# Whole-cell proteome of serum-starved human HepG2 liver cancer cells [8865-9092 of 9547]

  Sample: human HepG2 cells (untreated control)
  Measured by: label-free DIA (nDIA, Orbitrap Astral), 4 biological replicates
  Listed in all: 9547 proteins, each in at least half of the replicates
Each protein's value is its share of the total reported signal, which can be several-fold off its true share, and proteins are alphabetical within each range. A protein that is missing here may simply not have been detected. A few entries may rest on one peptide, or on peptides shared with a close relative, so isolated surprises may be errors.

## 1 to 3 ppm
  Bile salt export pump (ABCB11)
  Actin maturation protease (ACTMAP)
  Activin receptor type-2B (ACVR2B)
  ADAMTS-like protein 4 (ADAMTSL4)
  Apoptosis-enhancing nuclease (AEN)
  Protein argonaute-4 (AGO4)
  A-kinase-interacting protein 1 (AKIP1)
  Protein angel homolog 1 (ANGEL1)
  Ankyrin repeat domain-containing protein 12 (ANKRD12)
  Ankyrin repeat domain-containing protein 13C (ANKRD13C)
  Adenine nucleotide translocase lysine N-methyltransferase (ANTKMT)
  Rho guanine nucleotide exchange factor 19 (ARHGEF19)
  ADP-ribosylation factor-like protein 4A (ARL4A)
  Queuosine-tRNA galactosyltransferase (B3GNTL1)
  Bromo adjacent homology domain-containing 1 protein (BAHD1)
  Breast cancer anti-estrogen resistance protein 3 (BCAR3)
  Bifunctional apoptosis regulator (BFAR)
  BTB/POZ domain-containing protein 9 (BTBD9)
  Protein C1orf43 (C1orf43)
  C2 domain-containing protein 3 (C2CD3)
  UPF0561 protein C2orf68 (C2orf68)
  Caspase recruitment domain-containing protein 8 (CARD8)
  Coiled-coil domain-containing protein 138 (CCDC138)
  Coiled-coil domain-containing protein 77 (CCDC77)
  Coiled-coil domain-containing protein 85B (CCDC85B)
  Coiled-coil domain-containing protein 9B (CCDC9B)
  G1/S-specific cyclin-E1 (CCNE1)
  Cell adhesion molecule-related/down-regulated by oncogenes (CDON)
  DNA replication factor Cdt1 (CDT1)
  Centrosomal protein of 104 kDa (CEP104)
  Centrosomal protein of 83 kDa (CEP83)
  Centrosomal protein of 89 kDa (CEP89)
  Chondroitin sulfate synthase 3 (CHSY3)
  Claudin-19 (CLDN19)
  Calsyntenin-3 (CLSTN3)
  Cytochrome c oxidase assembly factor 8 (COA8)
  E3 ubiquitin-protein ligase COP1 (COP1)
  Carboxypeptidase B2 (CPB2)
  Capping protein-inhibiting regulator of actin dynamics (CRACD)
  cAMP-responsive element modulator (CREM)
  7-alpha-hydroxycholest-4-en-3-one 12-alpha-hydroxylase (CYP8B1)
  DDB1- and CUL4-associated factor 12 (DCAF12)
  DDB1- and CUL4-associated factor 15 (DCAF15)
  DDB1- and CUL4-associated factor 17 (DCAF17)
  ATP-dependent DNA helicase DDX11 (DDX11)
  Deformed epidermal autoregulatory factor 1 homolog (DEAF1)
  DENN domain-containing protein 5A (DENND5A)
  Diacylglycerol kinase theta (DGKQ)
  Disco-interacting protein 2 homolog C (DIP2C)
  Dynein axonemal assembly factor 9 (DNAAF9)
  Dynein axonemal heavy chain 1 (DNAH1)
  Dynein axonemal light chain 1 (DNAL1)
  Dedicator of cytokinesis protein 8 (DOCK8)
  Dual specificity protein phosphatase 1 (DUSP1)
  Transcription factor E4F1 (E4F1)
  Interleukin-27 subunit beta (EBI3)
  Protein-lysine N-methyltransferase EEF2KMT (EEF2KMT)
  Early estrogen-induced gene 1 protein (EEIG1)
  EF-hand calcium-binding domain-containing protein 14 (EFCAB14)
  Eukaryotic translation initiation factor 2-alpha kinase 1 (EIF2AK1)
  Ectoderm-neural cortex protein 1 (ENC1)
  Endonuclease V (ENDOV)
  Protein EOLA1 (EOLA1)
  Histone-lysine N-methyltransferase EZH1 (EZH1)
  Fatty-acid amide hydrolase 1 (FAAH)
  Pseudokinase FAM20A (FAM20A)
  Protein FAM53C (FAM53C)
  Fanconi anemia group G protein (FANCG)
  F-box/WD repeat-containing protein 5 (FBXW5)
  F-BAR domain only protein 1 (FCHO1)
  Formin-like protein 3 (FMNL3)
  Fos-related antigen 2 (FOSL2)
  Fucose mutarotase (FUOM)
  Alpha-(1,3)-fucosyltransferase 4 (FUT4)
  Galactosylceramide sulfotransferase (GAL3ST1)
  Polypeptide N-acetylgalactosaminyltransferase 16 (GALNT16)
  N-acetyllactosaminide beta-1,6-N-acetylglucosaminyl-transferase (GCNT2)
  Glycerol kinase 5 (GK5)
  Histone H2B type 2-F (H2BC18/H2BC9)
  Tyrosine-protein kinase HCK (HCK)
  Zinc finger protein 40 (HIVEP1)
  High mobility group nucleosome-binding domain-containing protein 3 (HMGN3)
  Probable gluconokinase (IDNK)
  Alpha-L-iduronidase (IDUA)
  Insulin-induced gene 2 protein (INSIG2)
  Interferon regulatory factor 5 (IRF5)
  E3 ubiquitin-protein ligase Jade-2 (JADE2)
  KATNB1-like protein 1 (KATNBL1)
  Histone-lysine N-methyltransferase KMT5C (KMT5C)
  Protein lin-37 homolog (LIN37)
  Lipoyl amidotransferase LIPT1, mitochondrial (LIPT1)
  Leucine rich adaptor protein 1-like (LURAP1L)
  Leucine zipper putative tumor suppressor 3 (LZTS3)
  Mitogen-activated protein kinase kinase kinase 8 (MAP3K8)
  Protein MCM10 homolog (MCM10)
  Methyltransferase-like protein 22 (METTL22)
  Midnolin (MIDN)
  Mitoguardin 2 (MIGA2)
  MPN domain-containing protein (MPND)
  MAGUK p55 subfamily member 2 (MPP2)
  Myelin protein zero-like protein 3 (MPZL3)
  Ras-related protein M-Ras (MRAS)
  Myb/SANT-like DNA-binding domain-containing protein 4 (MSANTD4)
  Mucin-15 (MUC15)
  Neuroepithelial cell-transforming gene 1 protein (NET1)
  Neuralized-like protein 2 (NEURL2)
  Nuclear receptor subfamily 1 group D member 1 (NR1D1)
  Nuclear receptor-binding protein 2 (NRBP2)
  Neurensin-2 (NRSN2)
  Netrin-4 (NTN4)
  Overexpressed in colon carcinoma 1 protein (OCC1)
  Ornithine decarboxylase (ODC1)
  Oxidative stress-induced growth inhibitor 1 (OSGIN1)
  Ornithine transcarbamylase, mitochondrial (OTC)
  Progestin and adipoQ receptor family member 4 (PAQR4)
  Protocadherin gamma-B2 (PCDHGB2)
  Pleckstrin homology-like domain family B member 3 (PHLDB3)
  PH domain leucine-rich repeat-containing protein phosphatase 2 (PHLPP2)
  Pyridoxal phosphate phosphatase PHOSPHO2 (PHOSPHO2)
  Piezo-type mechanosensitive ion channel component 2 (PIEZO2)
  Putative PIP5K1A and PSMD4-like protein (PIPSL)
  Phospholipase A2, membrane associated (PLA2G2A)
  Zinc finger protein PLAGL2 (PLAGL2)
  Plexin-A2 (PLXNA2)
  DNA polymerase delta subunit 4 (POLD4)
  DNA polymerase lambda (POLL)
  Peroxisome proliferator-activated receptor gamma (PPARG)
  Proline-rich protein 15 (PRR15)
  L-seryl-tRNA(Sec) kinase (PSTK)
  Receptor-type tyrosine-protein phosphatase U (PTPRU)
  RNA-binding protein 44 (RBM44)
  RNA-binding protein 48 (RBM48)
  RE1-silencing transcription factor (REST)
  RNA exonuclease 1 homolog (REXO1)
  Beta-1,3-N-acetylglucosaminyltransferase radical fringe (RFNG)
  DNA-binding protein RFX7 (RFX7)
  E3 ubiquitin-protein ligase RNF138 (RNF138)
  RING finger protein 141 (RNF141)
  E3 ubiquitin-protein ligase RNF167 (RNF167)
  E3 ubiquitin-protein ligase RNF19B (RNF19B)
  E3 ubiquitin-protein ligase RNF6 (RNF6)
  X-linked retinitis pigmentosa GTPase regulator (RPGR)
  Ryanodine receptor 1 (RYR1)
  Protein S100-A3 (S100A3)
  Protein Smaug homolog 1 (SAMD4A)
  Sex comb on midleg-like protein 1 (SCML1)
  Semaphorin-3G (SEMA3G)
  Sentrin-specific protease 2 (SENP2)
  Scm-like with four MBT domains protein 1 (SFMBT1)
  Ski-like protein (SKIL)
  Monocarboxylate transporter 13 (SLC16A13)
  Excitatory amino acid transporter 2 (SLC1A2)
  Solute carrier family 23 member 1 (SLC23A1)
  Mitochondrial glutathione transporter SLC25A39 (SLC25A39)
  Proton-coupled amino acid transporter 1 (SLC36A1)
  Sodium- and chloride-dependent betaine transporter (SLC6A12)
  Solute carrier organic anion transporter family member 2B1 (SLCO2B1)
  Small integral membrane protein 15 (SMIM15)
  Sorting nexin-16 (SNX16)
  Sine oculis-binding protein homolog (SOBP)
  Speckle-type POZ protein (SPOP)
  Sprouty-related, EVH1 domain-containing protein 2 (SPRED2)
  SPRY domain-containing protein 3 (SPRYD3)
  Calcium-responsive transactivator (SS18L1)
  Protein phosphatase Slingshot homolog 1 (SSH1)
  Serine/threonine-protein kinase 33 (STK33)
  Stomatin-like protein 1 (STOML1)
  Stonin-2 (STON2)
  STE20-related kinase adapter protein alpha (STRADA)
  Nesprin-4 (SYNE4)
  Synaptophysin (SYP)
  Tyrosine aminotransferase (TAT)
  TBC1 domain family member 14 (TBC1D14)
  Transforming growth factor beta regulator 1 (TBRG1)
  CST complex subunit TEN1 (TEN1)
  TM2 domain-containing protein 1 (TM2D1)
  Transmembrane channel-like protein 7 (TMC7)
  BOS complex subunit TMEM147 (TMEM147)
  Transmembrane protein 169 (TMEM169)
  Transmembrane protein 268 (TMEM268)
  Protein O-mannosyl-transferase TMTC4 (TMTC4)
  BTB/POZ domain-containing adapter for CUL3-mediated RhoA degradation protein 2 (TNFAIP1)
  Activated CDC42 kinase 1 (TNK2)
  Protein Tob2 (TOB2)
  Trophoblast glycoprotein (TPBG)
  TNF receptor-associated factor 3 (TRAF3)
  E3 ubiquitin-protein ligase TRIM23 (TRIM23)
  tRNA (uracil-5-)-methyltransferase homolog B (TRMT2B)
  Transient receptor potential cation channel subfamily V member 4 (TRPV4)
  Tubulin delta chain (TUBD1)
  Thioredoxin domain-containing protein 16 (TXNDC16)
  Tyrosine-protein kinase receptor TYRO3 (TYRO3)
  UBAP1-MVB12-associated (UMA)-domain containing protein 1 (UMAD1)
  Ubiquitin carboxyl-terminal hydrolase 31 (USP31)
  Ubiquitin carboxyl-terminal hydrolase 43 (USP43)
  Ubiquitin carboxyl-terminal hydrolase 45 (USP45)
  VPS9 domain-containing protein 1 (VPS9D1)
  Tyrosine-protein kinase ZAP-70 (ZAP70)
  Zinc finger and BTB domain-containing protein 12 (ZBTB12)
  Zinc finger and BTB domain-containing protein 17 (ZBTB17)
  Zinc finger and BTB domain-containing protein 46 (ZBTB46)
  Endoribonuclease ZC3H12A (ZC3H12A)
  Zinc finger CCCH domain-containing protein 6 (ZC3H6)
  Palmitoyltransferase ZDHHC14 (ZDHHC14)
  Zinc finger protein 62 homolog (ZFP62)
  Zinc finger protein with KRAB and SCAN domains 4 (ZKSCAN4)
  Zinc finger protein 189 (ZNF189)
  Zinc finger protein 195 (ZNF195)
  Zinc finger protein 224 (ZNF224)
  Zinc finger protein 227 (ZNF227)
  Zinc finger protein 264 (ZNF264)
  Zinc finger protein 330 (ZNF330)
  Zinc finger protein 385B (ZNF385B)
  Zinc finger protein 430 (ZNF430)
  Zinc finger protein 445 (ZNF445)
  Zinc finger protein 460 (ZNF460)
  Zinc finger protein 518A (ZNF518A)
  Zinc finger protein 581 (ZNF581)
  Zinc finger protein 611 (ZNF611)
  Zinc finger protein 684 (ZNF684)
  Zinc finger protein 710 (ZNF710)
  Zinc finger protein 773 (ZNF773)
  Zinc finger protein 784 (ZNF784)
  Zinc finger protein 785 (ZNF785)
  Zinc finger protein 845 (ZNF845)
  Zinc finger and SCAN domain-containing protein 5A (ZSCAN5A)
  Uncharacterized protein ZSWIM9 (ZSWIM9)
  Zinc finger X-linked protein ZXDB (ZXDB)